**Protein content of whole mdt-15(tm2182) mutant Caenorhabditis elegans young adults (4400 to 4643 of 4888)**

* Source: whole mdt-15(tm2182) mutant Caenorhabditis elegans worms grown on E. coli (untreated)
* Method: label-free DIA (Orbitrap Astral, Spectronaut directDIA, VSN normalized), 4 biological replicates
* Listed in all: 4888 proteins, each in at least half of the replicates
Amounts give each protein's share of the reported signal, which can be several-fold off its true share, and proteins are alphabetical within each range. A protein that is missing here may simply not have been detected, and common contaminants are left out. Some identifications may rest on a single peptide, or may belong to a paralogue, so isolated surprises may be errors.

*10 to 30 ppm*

| gene | protein |
| --- | --- |
| aho-3 | Alpha/beta hydrolase domain-containing protein aho-3 |
| air-2 | Aurora/IPL1-related protein kinase 2 |
| amt-1 | Putative ammonium transporter 1 |
| apm-3 | AP-3 complex subunit mu |
| arf-1.1 | ADP-ribosylation factor 1-like 1 |
| ark-1 | Ack-related non-receptor tyrosine kinase |
| ash-2 | Set1/Ash2 histone methyltransferase complex subunit ash-2 |
| asp-14 | Peptidase A1 domain-containing protein |
| B0261.7 | Zf-tcix domain-containing protein |
| B0464.6 | Uncharacterized protein B0464.6 |
| bcs-1 | Mitochondrial chaperone BCS1 |
| brd-1 | BRCA1-associated RING domain protein 1 |
| brf-1 | B-related factor 1 |
| btb-4 | BTB domain-containing protein |
| C06A1.3 | Putative serine/threonine-protein phosphatase C06A1.3 |
| C06A6.2 | MADF domain-containing protein |
| C08F8.2 | ATP-dependent RNA helicase SUV3 homolog, mitochondrial |
| C10G8.8 | HABP4_PAI-RBP1 domain-containing protein |
| C12D12.1 | IgGFc_binding domain-containing protein |
| C13G5.2 | Uncharacterized protein C13G5.2 |
| C18D11.3 | Fcf2 domain-containing protein |
| C34C12.2 | Fibronectin type-III domain-containing protein |
| CELE_CTEL55X.1 | Androgen-induced gene 1 protein |
| CELE_D2063.1 | alcohol dehydrogenase |
| CELE_F09B9.4 | Uncharacterized protein |
| CELE_F17B5.8 | Fuz_longin_1 domain-containing protein |
| CELE_F19B10.10 | RING-type domain-containing protein |
| CELE_F23F1.4 | DUF7753 domain-containing protein |
| CELE_F49C12.15 | Serine/arginine repetitive matrix protein 2-like |
| CELE_F54E4.3 | DUF19 domain-containing protein |
| CELE_F55A11.1 | EF-hand domain-containing protein |
| CELE_K02C4.2 | DUF19 domain-containing protein |
| CELE_K09A9.6 | Aspartyl/asparaginy/proline hydroxylase domain-containing protein |
| CELE_M106.2 | Regulatory protein zeste |
| CELE_M70.5 | RING-type domain-containing protein |
| CELE_R02F2.7 | Myb-binding protein 1A-like protein |
| CELE_R05H10.3 | Dot/Icm T4SS effector |
| CELE_R10D12.13 | CCD97-like C-terminal domain-containing protein |
| CELE_T26A5.6 | UDENN domain-containing protein |
| CELE_W03D8.9 | Membrane transporter protein |
| CELE_W06E11.1 | RNB domain-containing protein |
| CELE_W10C8.4 | Glutathione S-transferase |
| CELE_Y110A7A.15 | Similarity |
| CELE_Y116F11A.6 | CARD domain-containing protein |
| CELE_Y47G6A.5 | Tyrosine-protein kinase |
| CELE_Y48E1C.4 | SnoaL-like domain-containing protein |
| CELE_Y48G1C.8 | OTU domain-containing protein |
| CELE_Y51A2D.18 | Major facilitator superfamily (MFS) profile domain-containing protein |
| CELE_Y54F10AL.1 | GDT1 family protein |
| CELE_Y57A10A.13 | 3'-5' exonuclease domain-containing protein |
| CELE_Y92H12BL.4 | MTTase N-terminal domain-containing protein |
| CELE_ZC374.2 | Fibronectin type-III domain-containing protein |
| chd-7 | Chromodomain and Helicase Domain protein |
| cnt-2 | Arf-GAP with ANK repeat and PH domain-containing protein cnt-2 |
| coa-6 | PRORP domain-containing protein |
| cogc-8 | Conserved oligomeric Golgi complex subunit 8 |
| cpg-4 | Chondroitin proteoglycan 4 |
| crh-1 | CREB homolog crh-1 |
| denn-4 | DENN domain type RAB GEF |
| dhcr-24 | Delta(24)-sterol reductase homolog dhcr-24 |
| dhhc-6 | Palmitoyltransferase |
| dhs-24 | Retinol dehydrogenase 13 |
| dmd-7 | DM domain-containing protein |
| E02H1.1 | Probable dimethyladenosine transferase |
| EEED8.3 | Uncharacterized protein EEED8.3 |
| epg-7 | Autophagy-related protein 11 C-terminal domain-containing protein |
| epg-9 | Autophagy-related protein 101 |
| etc-1 | E3 ubiquitin-protein ligase etc-1 |
| F37A4.1 | Uncharacterized protein F37A4.1 |
| F54C8.1 | Probable 3-hydroxyacyl-CoA dehydrogenase F54C8.1 |
| famk-1 | Extracellular serine/threonine protein kinase CeFam20 |
| gex-3 | Membrane-associated protein gex-3 |
| gkow-1 | G-patch domain and KOW motifs-containing protein homolog 1 |
| gld-4 | Poly(A) RNA polymerase gld-4 |
| glo-2 | Biogenesis of lysosome-related organelles complex 1 subunit 6 |
| glrx-22 | Glutaredoxin domain-containing protein |
| gna-2 | Glucosamine 6-phosphate N-acetyltransferase |
| gst-4 | Glutathione S-transferase 4 |
| hgap-1 | Rap-GAP domain-containing protein |
| hrpu-1 | B30.2/SPRY domain-containing protein |
| igcm-3 | Ig-like domain-containing protein |
| ints-13 | Protein asunder |
| ints-8 | INTegrator complex Subunit homolog |
| ints-9 | Beta-Casp domain-containing protein |
| inx-3 | Innexin-3 |
| kbp-5 | KNL (Kinetochore null) Binding Protein |
| klf-1 | Kruppel-like factor 1 |
| lelo-1 | GSKIP domain-containing protein |
| metl-1 | tRNA (guanine-N(7)-)-methyltransferase |
| mif-4 | Macrophage migration inhibitory factor |
| mig-15 | Serine/threonine-protein kinase mig-15 |
| mip-1 | HTH OST-type domain-containing protein |
| mlt-8 | Uncharacterized protein |
| morc-1 | ATPase morc-1 |
| mpc-1 | Probable mitochondrial pyruvate carrier 1 |
| mrck-1 | Serine/threonine-protein kinase mrck-1 |
| mzt-1 | Mitotic spindle organiZing protein (MOZART) homolog |
| nab-1 | Neurabin-1 |
| natb-1 | N-alpha-acetyltransferase 20 |
| nhr-1 | Nuclear hormone receptor family member nhr-1 |
| nhr-114 | Nuclear hormone receptor 114 |
| nlp-1 | Neuropeptide-like protein 1 |
| oef-1 | C2H2-type domain-containing protein |
| pad-1 | Protein pad-1 |
| pak-1 | Serine/threonine-protein kinase pak-1 |
| pals-39 | Protein containing ALS2cr12 (ALS2CR12) signature |
| panl-2 | PolyA-specific ribonuclease subunit panl-2 |
| pcaf-1 | Histone acetyltransferase GCN5 |
| pcp-4 | Prolyl Carboxy Peptidase like |
| pes-4 | K Homology domain-containing protein |
| pho-1 | Intestinal acid phosphatase |
| pir-1 | RNA/RNP complex-1-interacting phosphatase homolog |
| pir-2 | Probable tyrosine-protein phosphatase pir-2 |
| pkhm-2 | PH domain-containing protein |
| plc-3 | 1-phosphatidylinositol 4,5-bisphosphate phosphodiesterase gamma plc-3 |
| pmp-2 | Peroxisomal Membrane Protein related |
| pmp-5 | ABC transporter domain-containing protein |
| png-1 | Peptide-N(4)-(N-acetyl-beta-glucosaminyl)asparagine amidase |
| popl-7 | Protein kish |
| pqn-70 | Prion-like-(Q/N-rich)-domain-bearing protein |
| pqn-89 | Prion-like-(Q/N-rich)-domain-bearing protein |
| ptc-1 | Protein patched homolog 1 |
| R05D3.12 | Putative DNA topoisomerase 2, mitochondrial |
| rab-6.1 | Ras-related protein rab-6.1 |
| sago-1 | Piwi-like protein |
| sas-6 | Spindle assembly abnormal protein 6 |
| scd-1 | Suppressor of Constitutive Dauer formation |
| sel-11 | E3 ubiquitin-protein ligase hrd-1 |
| seld-1 | Probable selenide, water dikinase |
| set-30 | MYND-type domain-containing protein |
| slc-36.1 | Amino acid transporter transmembrane domain-containing protein |
| smg-6 | PIN domain-containing protein |
| sna-1 | Small Nuclear RNA (snRNA) Associated protein |
| sna-3 | NADAR domain-containing protein |
| spot-1 | Putative methyltransferase spot-1 |
| ssp-34 | Sperm-specific class P protein 34 |
| sumv-1 | Protein sumv-1 |
| T20B12.3 | Uncharacterized protein T20B12.3 |
| tbc-13 | Rab-GAP TBC domain-containing protein |
| tftc-1 | Transcription Factor ThreeC subunit (GTF3C homolog) |
| tmed-1 | GOLD domain-containing protein |
| tric-1B.1 | Trimeric intracellular cation channel type 1B.1 |
| trpa-1 | Transient receptor potential cation channel subfamily A member 1 homolog |
| trpp-5 | Trafficking protein particle complex subunit 5 |
| ubc-12 | NEDD8-conjugating enzyme ubc-12 |
| ucp-4 | UnCoupling Protein (Mitochondrial substrate carrier) |
| ugt-60 | Putative UDP-glucuronosyltransferase ugt-60 |
| usp-33 | Ubiquitin carboxyl-terminal hydrolase |
| ver-3 | Tyrosine-protein kinase receptor ver-3 |
| vps-18 | Vacuolar protein sorting-associated protein 18 homolog |
| xpc-1 | XPC (Xeroderma Pigmentosum group C) DNA repair gene homolog |
| zfp-1 | Zinc finger protein zfp-1 |
| zyg-8 | Serine/threonine-protein kinase zyg-8 |

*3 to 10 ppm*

| symbol | name |
| --- | --- |
| aka-1 | FYVE-type domain-containing protein |
| aqp-10 | Putative aquaporin-10 |
| aspm-1 | Calponin-homology (CH) domain-containing protein |
| bath-38 | BTB and MATH domain-containing protein 38 |
| bath-40 | BTB and MATH domain-containing protein 40 |
| C35A5.11 | DUF281 domain-containing protein |
| C46F11.4 | RNA helicase |
| C47G2.3 | Mitochondrial import inner membrane translocase subunit tim-22 |
| ced-5 | CED-5 |
| CELE_D2023.6 | ABC1 atypical kinase-like domain-containing protein |
| CELE_D2030.7 | C2H2-type domain-containing protein |
| CELE_F07F6.8 | Apolipoprotein L3-like |
| CELE_F15B10.3 | BTB domain-containing protein |
| CELE_F23F1.10 | Reverse transcriptase domain-containing protein |
| CELE_F28H6.4 | SPK domain-containing protein |
| CELE_F35A5.1 | Titin-like |
| CELE_F40F11.3 | Trigger_C domain-containing protein |
| CELE_F55F10.1 | Midasin |
| CELE_F59E12.1 | Bromo domain-containing protein |
| CELE_H29C22.1 | NTF2-like domain-containing protein |
| CELE_H35B03.2 | Ribonuclease P protein subunit p30 |
| CELE_M01E5.2 | Mitochondrial ribosome-associated GTPase 2 |
| CELE_M28.10 | Flo11 domain-containing protein |
| CELE_T06D4.1 | Type VI secretion system protein TssA |
| CELE_T22B3.3 | Major sperm protein |
| CELE_T25G12.6 | VWFA domain-containing protein |
| CELE_W08G11.3 | Trichohyalin |
| CELE_Y43F8A.2 | Lipoprotein |
| CELE_Y49E10.21 | RAD50-interacting protein 1 |
| CELE_Y55B1AR.2 | Flocculation protein FLO11 |
| CELE_Y59C2A.1 | Peptidase M14 carboxypeptidase A domain-containing protein |
| CELE_Y69A2AR.19 | Protein-tyrosine-phosphatase |
| CELE_Y69A2AR.22 | SCP domain-containing protein |
| cht-1 | Probable endochitinase |
| clec-146 | C-type lectin domain-containing protein |
| coel-1 | Tubulin-specific chaperone cofactor E-like protein |
| cul-4 | Cullin-4 |
| cyk-1 | WAPL domain-containing protein |
| D1044.6 | Uncharacterized protein D1044.6 |
| eaf-1 | Ell-associated factor Eaf |
| efl-2 | Transcription factor efl-2 |
| elo-5 | Long chain fatty acid elongase 5 |
| epg-2 | Ectopic P granules protein 2 |
| F14F9.5 | Uncharacterized protein F14F9.5 |
| F35H12.5 | Uncharacterized protein F35H12.5 |
| fbxa-156 | F-box domain-containing protein |
| fbxa-63 | F-box domain-containing protein |
| glb-17 | Globin family profile domain-containing protein |
| glf-1 | Amine oxidase domain-containing protein |
| gst-35 | Glutathione transferase |
| him-17 | High Incidence of Males (Increased X chromosome loss) |
| lab-1 | Long arms of the bivalent protein 1 |
| lin-36 | Protein lin-36 |
| lpr-6 | LiPocalin-Related protein |
| magu-4 | PDZ domain-containing protein |
| mcd-1 | Modifier of cell death |
| mdt-30 | Glutamine/asparagine-rich protein mdt-30 |
| mec-17 | Alpha-tubulin N-acetyltransferase 1 |
| mrpl-10 | Large ribosomal subunit protein uL10m |
| nape-1 | N-acyl-phosphatidylethanolamine-hydrolyzing phospholipase D 1 |
| nol-9 | Polynucleotide 5'-hydroxyl-kinase nol-9 |
| ntl-11 | CCR4-NOT transcription complex subunit 11 |
| ogt-1 | UDP-N-acetylglucosamine--peptide N-acetylglucosaminyltransferase |
| parg-1 | Poly(ADP-ribose) glycohydrolase 1 |
| pbo-4 | Na(+)/H(+) exchanger protein 7 |
| pho-5 | Putative acid phosphatase 5 |
| pho-7 | Lysosomal acid phosphatase |
| prcc-1 | Proline-rich protein PRCC |
| pri-2 | DNA primase large subunit |
| psf-3 | DNA replication complex GINS protein PSF3 |
| psr-1 | Bifunctional arginine demethylase and lysyl-hydroxylase psr-1 |
| sam-10 | Single-stranded DNA-binding protein homolog sam-10 |
| scrm-4 | Phospholipid scramblase |
| sec-6 | Exocyst complex component 3 |
| sep-1 | Separin homolog sep-1 |
| stip-1 | Septin and tuftelin-interacting protein 1 homolog |
| strd-1 | STE20-related kinase adapter protein strd-1 |
| sumv-2 | Protein sumv-2 |
| taf-9 | Transcription initiation factor TFIID subunit 9 |
| tbc-1 | TBC1 domain family member 23 |
| tbp-1 | TATA-box-binding protein |
| tofu-2 | Schlafen-like protein 2 |
| ttc-17 | TPR_REGION domain-containing protein |
| unc-101 | AP-1 complex subunit mu-1-I |
| unc-104 | Kinesin-like protein unc-104 |
| unc-68 | Ryanodine receptor |
| wrm-1 | Armadillo repeat-containing protein wrm-1 |
| Y57A10A.29 | Succinate dehydrogenase assembly factor 2, mitochondrial |
| Y82E9BR.3 | ATP synthase c subunit |
| yap-1 | Yes-associated protein homolog 1 |
| ZK1098.2 | Uncharacterized protein ZK1098.2 |